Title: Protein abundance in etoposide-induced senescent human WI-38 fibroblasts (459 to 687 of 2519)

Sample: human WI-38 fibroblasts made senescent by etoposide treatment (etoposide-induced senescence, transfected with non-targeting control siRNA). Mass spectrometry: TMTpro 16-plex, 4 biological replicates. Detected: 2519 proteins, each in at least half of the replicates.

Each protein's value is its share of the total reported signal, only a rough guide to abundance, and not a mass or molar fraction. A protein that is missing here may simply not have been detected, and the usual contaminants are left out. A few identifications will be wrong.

Fermitin family homolog 2 (FERMT2): 0.044%; Kinesin light chain 1 (KLC1): 0.044%; Eukaryotic translation initiation factor 3 subunit C (EIF3C): 0.044%; Heterogeneous nuclear ribonucleoprotein U-like protein 2 (HNRNPUL2): 0.044%; RNA-splicing ligase RtcB homolog (RTCB): 0.044%; Cytochrome b-c1 complex subunit 2, mitochondrial (UQCRC2): 0.044%; Cytosolic acyl coenzyme A thioester hydrolase (ACOT7): 0.044%; Proteasome subunit alpha type-6 (PSMA6): 0.044%; Glycogen phosphorylase, liver form (PYGL): 0.044%; Polyadenylate-binding protein 4 (PABPC4): 0.043%; Small ribosomal subunit protein uS12 (RPS23): 0.043%; UDP-N-acetylhexosamine pyrophosphorylase (UAP1): 0.043%; Fibulin-1 (FBLN1): 0.043%; Rab GDP dissociation inhibitor alpha (GDI1): 0.043%; V-type proton ATPase catalytic subunit A (ATP6V1A): 0.043%; Proteasome subunit alpha type-5 (PSMA5): 0.043%.
PALM2-AKAP2 fusion protein (PALM2AKAP2): 0.043%; Protein S100-A6 (S100A6): 0.043%; N(G),N(G)-dimethylarginine dimethylaminohydrolase 1 (DDAH1): 0.043%; Actin-related protein 2/3 complex subunit 1A (ARPC1A): 0.042%; Procollagen-lysine,2-oxoglutarate 5-dioxygenase 2 (PLOD2): 0.042%; Eukaryotic translation initiation factor 2 subunit 3 (EIF2S3): 0.042%; Delta-1-pyrroline-5-carboxylate synthase (ALDH18A1): 0.042%; Histone H2AX (H2AX): 0.042%; Vasodilator-stimulated phosphoprotein (VASP): 0.042%; Sterol carrier protein 2 (SCP2): 0.042%; Small ribosomal subunit protein uS13 (RPS18): 0.042%; Dolichyl-diphosphooligosaccharide--protein glycosyltransferase subunit STT3A (STT3A): 0.042%; Large ribosomal subunit protein eL33 (RPL35A): 0.042%; Receptor expression-enhancing protein 5 (REEP5): 0.042%; 26S proteasome regulatory subunit 8 (PSMC5): 0.041%; Sulfide:quinone oxidoreductase, mitochondrial (SQOR): 0.041%.
Heterogeneous nuclear ribonucleoprotein H (HNRNPH1): 0.041%; Myosin phosphatase Rho-interacting protein (MPRIP): 0.041%; Collagen alpha-2(VI) chain (COL6A2): 0.041%; Dynamin-2 (DNM2): 0.041%; Adenylate kinase isoenzyme 1 (AK1): 0.041%; Flotillin-1 (FLOT1): 0.041%; ATP-dependent 6-phosphofructokinase, liver type (PFKL): 0.041%; V-type proton ATPase subunit B, brain isoform (ATP6V1B2): 0.04%; CTP synthase 1 (CTPS1): 0.04%; Insulin-like growth factor 2 mRNA-binding protein 1 (IGF2BP1): 0.04%; Tubulin alpha-1A chain (TUBA1A): 0.04%; Endoplasmic reticulum-Golgi intermediate compartment protein 1 (ERGIC1): 0.04%; Platelet-activating factor acetylhydrolase IB subunit beta (PAFAH1B1): 0.04%; Electron transfer flavoprotein subunit beta (ETFB): 0.04%; ATP-dependent RNA helicase A (DHX9): 0.04%; Translationally-controlled tumor protein (TPT1): 0.04%.
CD166 antigen (ALCAM): 0.039%; Dipeptidyl peptidase 3 (DPP3): 0.039%; Alanine--tRNA ligase, cytoplasmic (AARS1): 0.039%; Phosphoacetylglucosamine mutase (PGM3): 0.039%; Glutathione synthetase (GSS): 0.039%; Phosphoglucomutase-1 (PGM1): 0.039%; Isoleucine--tRNA ligase, cytoplasmic (IARS1): 0.039%; Transmembrane emp24 domain-containing protein 2 (TMED2): 0.039%; TATA-binding protein-associated factor 2N (TAF15): 0.039%; Interleukin enhancer-binding factor 2 (ILF2): 0.039%; High mobility group protein B1 (HMGB1): 0.038%; Small ribosomal subunit protein uS11 (RPS14): 0.038%; Cysteine--tRNA ligase, cytoplasmic (CARS1): 0.038%; Lysosome-associated membrane glycoprotein 1 (LAMP1): 0.038%; Non-POU domain-containing octamer-binding protein (NONO): 0.038%; 26S proteasome non-ATPase regulatory subunit 12 (PSMD12): 0.038%.
Leukotriene A-4 hydrolase (LTA4H): 0.038%; Heat shock protein beta-6 (HSPB6): 0.038%; Dihydrolipoyllysine-residue succinyltransferase component of 2-oxoglutarate dehydrogenase complex, mitochondrial (DLST): 0.038%; Glutathione S-transferase Mu 2 (GSTM2): 0.038%; Integrin alpha-5 (ITGA5): 0.038%; Acetyl-CoA acetyltransferase, mitochondrial (ACAT1): 0.038%; Eukaryotic translation initiation factor 3 subunit L (EIF3L): 0.038%; Ubiquitin-conjugating enzyme E2 N (UBE2N): 0.037%; Large ribosomal subunit protein eL18 (RPL18): 0.037%; Mannosyl-oligosaccharide glucosidase (MOGS): 0.037%; Bifunctional 3'-phosphoadenosine 5'-phosphosulfate synthase 2 (PAPSS2): 0.037%; Monocarboxylate transporter 4 (SLC16A3): 0.037%; Utrophin (UTRN): 0.037%; N-acetylglucosamine-6-sulfatase (GNS): 0.037%; Protein flightless-1 homolog (FLII): 0.037%; cAMP-dependent protein kinase type II-alpha regulatory subunit (PRKAR2A): 0.037%.
Drebrin-like protein (DBNL): 0.037%; Large ribosomal subunit protein eL20 (RPL18A): 0.037%; Glycogenin-1 (GYG1): 0.036%; Eukaryotic translation initiation factor 5B (EIF5B): 0.036%; Catalase (CAT): 0.036%; Small COPII coat GTPase SAR1A (SAR1A): 0.036%; N-acetylneuraminate-9-phosphate synthase (NANS): 0.036%; Band 4.1-like protein 2 (EPB41L2): 0.036%; Biliverdin reductase A (BLVRA): 0.036%; E3 ubiquitin/ISG15 ligase TRIM25 (TRIM25): 0.035%; Histone H3.3 (H3-3A): 0.035%; Malectin (MLEC): 0.035%; Annexin A3 (ANXA3): 0.035%; 26S proteasome non-ATPase regulatory subunit 6 (PSMD6): 0.035%; Interferon-induced, double-stranded RNA-activated protein kinase (EIF2AK2): 0.035%; cAMP-dependent protein kinase type I-alpha regulatory subunit (PRKAR1A): 0.035%.
C-1-tetrahydrofolate synthase, cytoplasmic (MTHFD1): 0.035%; Tight junction protein 1 (TJP1): 0.035%; Nuclear autoantigen Sp-100 (SP100): 0.035%; Leucine-rich PPR motif-containing protein, mitochondrial (LRPPRC): 0.035%; Proliferation-associated protein 2G4 (PA2G4): 0.035%; Ribose-phosphate pyrophosphokinase 1 (PRPS1): 0.035%; Tropomodulin-3 (TMOD3): 0.035%; Protein arginine N-methyltransferase 1 (PRMT1): 0.035%; Tyrosine-protein phosphatase non-receptor type 1 (PTPN1): 0.035%; Phenylalanine--tRNA ligase beta subunit (FARSB): 0.035%; Threonine--tRNA ligase 1, cytoplasmic (TARS1): 0.035%; U1 small nuclear ribonucleoprotein A (SNRPA): 0.035%; 4-trimethylaminobutyraldehyde dehydrogenase (ALDH9A1): 0.034%; LIM and SH3 domain protein 1 (LASP1): 0.034%; Galectin-3 (LGALS3): 0.034%; Bifunctional purine biosynthesis protein ATIC (ATIC): 0.034%.
Ran GTPase-activating protein 1 (RANGAP1): 0.034%; PRA1 family protein 3 (ARL6IP5): 0.034%; Eukaryotic peptide chain release factor GTP-binding subunit ERF3A (GSPT1): 0.034%; Alpha-soluble NSF attachment protein (NAPA): 0.034%; Asparagine--tRNA ligase, cytoplasmic (NARS1): 0.034%; Ubiquitin carboxyl-terminal hydrolase 14 (USP14): 0.034%; Small ribosomal subunit protein uS15 (RPS13): 0.034%; Collagen alpha-1(III) chain (COL3A1): 0.034%; HLA class I histocompatibility antigen, A alpha chain (HLA-A): 0.034%; Large ribosomal subunit protein uL11 (RPL12): 0.034%; Interferon-induced protein with tetratricopeptide repeats 3 (IFIT3): 0.034%; Protein SET (SET): 0.034%; A-kinase anchor protein 12 (AKAP12): 0.034%; Dual specificity mitogen-activated protein kinase kinase 2 (MAP2K2): 0.033%; Heterogeneous nuclear ribonucleoprotein R (HNRNPR): 0.033%; Aminoacyl tRNA synthase complex-interacting multifunctional protein 1 (AIMP1): 0.033%.
ATPase family AAA domain-containing protein 3A (ATAD3A): 0.033%; Serine/threonine-protein kinase PAK 2 (PAK2): 0.033%; Ras-related protein Rab-1B (RAB1B): 0.033%; Enoyl-CoA hydratase, mitochondrial (ECHS1): 0.033%; ATP-binding cassette sub-family E member 1 (ABCE1): 0.033%; Acidic leucine-rich nuclear phosphoprotein 32 family member B (ANP32B): 0.033%; RuvB-like 2 (RUVBL2): 0.033%; V-type proton ATPase subunit E 1 (ATP6V1E1): 0.033%; Ras suppressor protein 1 (RSU1): 0.033%; Signal peptidase complex subunit 2 (SPCS2): 0.033%; Transferrin receptor protein 1 (TFRC): 0.033%; Methionine--tRNA ligase, cytoplasmic (MARS1): 0.033%; RNA-binding protein Raly (RALY): 0.033%; Surfeit locus protein 4 (SURF4): 0.033%; Ras-related protein R-Ras2 (RRAS2): 0.033%; PDZ and LIM domain protein 4 (PDLIM4): 0.033%.
Unconventional myosin-Ib (MYO1B): 0.033%; Succinate dehydrogenase [ubiquinone] flavoprotein subunit, mitochondrial (SDHA): 0.032%; Transmembrane emp24 domain-containing protein 7 (TMED7): 0.032%; Transcription factor BTF3 (BTF3): 0.032%; Immunoglobulin lambda-1 light chain (P0DOX8): 0.032%; Beta-hexosaminidase subunit alpha (HEXA): 0.032%; Solute carrier family 2, facilitated glucose transporter member 1 (SLC2A1): 0.032%; Serine hydroxymethyltransferase, mitochondrial (SHMT2): 0.032%; Flotillin-2 (FLOT2): 0.032%; ATP synthase F(1) complex subunit gamma, mitochondrial (ATP5F1C): 0.032%; Sodium/potassium-transporting ATPase subunit beta-3 (ATP1B3): 0.032%; Protein PML (PML): 0.032%; ATP synthase peripheral stalk subunit OSCP, mitochondrial (ATP5PO): 0.032%; Proteasome subunit beta type-3 (PSMB3): 0.032%; 14-3-3 protein theta (YWHAQ): 0.031%; Small ribosomal subunit protein eS6 (RPS6): 0.031%.
Zyxin (ZYX): 0.031%; CCN family member 2 (CCN2): 0.031%; 6-phosphogluconolactonase (PGLS): 0.031%; Small ribosomal subunit protein uS7 (RPS5): 0.031%; Tetranectin (CLEC3B): 0.031%; Stalled ribosome sensor GCN1 (GCN1): 0.031%; Coatomer subunit epsilon (COPE): 0.031%; Amino acid transporter heavy chain SLC3A2 (SLC3A2): 0.031%; Elongation factor 1-beta (EEF1B2): 0.031%; Lysosome-associated membrane glycoprotein 2 (LAMP2): 0.031%; Eukaryotic translation initiation factor 5 (EIF5): 0.031%; Obg-like ATPase 1 (OLA1): 0.031%; cGMP-specific 3',5'-cyclic phosphodiesterase (PDE5A): 0.031%; Torsin-1A-interacting protein 1 (TOR1AIP1): 0.031%; Protein TFG (TFG): 0.03%; Thioredoxin-dependent peroxide reductase, mitochondrial (PRDX3): 0.03%.
Spermidine synthase (SRM): 0.03%; Phosphatidylinositol-binding clathrin assembly protein (PICALM): 0.03%; Ras-related protein Rab-2A (RAB2A): 0.03%; Eukaryotic translation initiation factor 3 subunit H (EIF3H): 0.03%; Leukocyte surface antigen CD47 (CD47): 0.03%; F-actin-capping protein subunit alpha-2 (CAPZA2): 0.03%; Dihydropyrimidinase-related protein 3 (DPYSL3): 0.03%; Microtubule-associated protein RP/EB family member 1 (MAPRE1): 0.03%; Leukocyte elastase inhibitor (SERPINB1): 0.03%; Insulin-like growth factor-binding protein 5 (IGFBP5): 0.03%; Putative phospholipase B-like 2 (PLBD2): 0.03%; Intercellular adhesion molecule 1 (ICAM1): 0.029%; S-adenosylmethionine synthase isoform type-2 (MAT2A): 0.029%; Laminin subunit beta-1 (LAMB1): 0.029%; Cytosolic non-specific dipeptidase (CNDP2): 0.029%; DNA damage-binding protein 1 (DDB1): 0.029%.
Large ribosomal subunit protein uL16 (RPL10): 0.029%; Multidrug resistance-associated protein 1 (ABCC1): 0.029%; 2',3'-cyclic-nucleotide 3'-phosphodiesterase (CNP): 0.029%; Rho-associated protein kinase 2 (ROCK2): 0.029%; Neutral cholesterol ester hydrolase 1 (NCEH1): 0.029%; Transcription intermediary factor 1-beta (TRIM28): 0.029%; Vacuolar protein sorting-associated protein 29 (VPS29): 0.029%; KH domain-containing, RNA-binding, signal transduction-associated protein 1 (KHDRBS1): 0.029%; Antiviral innate immune response receptor RIG-I (RIGI): 0.029%; Emerin (EMD): 0.029%; Probable ATP-dependent RNA helicase DDX17 (DDX17): 0.029%; Valine--tRNA ligase (VARS1): 0.028%; Very-long-chain (3R)-3-hydroxyacyl-CoA dehydratase 3 (HACD3): 0.028%; Heat shock-related 70 kDa protein 2 (HSPA2): 0.028%; Copine-1 (CPNE1): 0.028%; 5'-3' exonuclease PLD3 (PLD3): 0.028%.
Annexin A7 (ANXA7): 0.028%; Presequence protease, mitochondrial (PITRM1): 0.028%; Phosphatidylethanolamine-binding protein 1 (PEBP1): 0.028%; Protein mono-ADP-ribosyltransferase PARP4 (PARP4): 0.028%; Thioredoxin-related transmembrane protein 1 (TMX1): 0.028%; Mitochondrial adenyl nucleotide antiporter SLC25A24 (SLC25A24): 0.028%; HLA class I histocompatibility antigen, C alpha chain (HLA-C): 0.028%; Leucine--tRNA ligase, cytoplasmic (LARS1): 0.027%; Catenin beta-1 (CTNNB1): 0.027%; ATP-dependent DNA helicase Q1 (RECQL): 0.027%; Cold shock domain-containing protein E1 (CSDE1): 0.027%; rRNA 2'-O-methyltransferase fibrillarin (FBL): 0.027%; Phosphatidylinositol transfer protein beta isoform (PITPNB): 0.027%; Alpha-crystallin B chain (CRYAB): 0.027%; Cathepsin K (CTSK): 0.027%; Cytochrome c oxidase subunit 4 isoform 1, mitochondrial (COX4I1): 0.027%.
Electron transfer flavoprotein subunit alpha, mitochondrial (ETFA): 0.027%; Sulfhydryl oxidase 1 (QSOX1): 0.027%; RuvB-like 1 (RUVBL1): 0.027%; Dolichyl-diphosphooligosaccharide--protein glycosyltransferase subunit STT3B (STT3B): 0.027%; Inosine-5'-monophosphate dehydrogenase 2 (IMPDH2): 0.027%.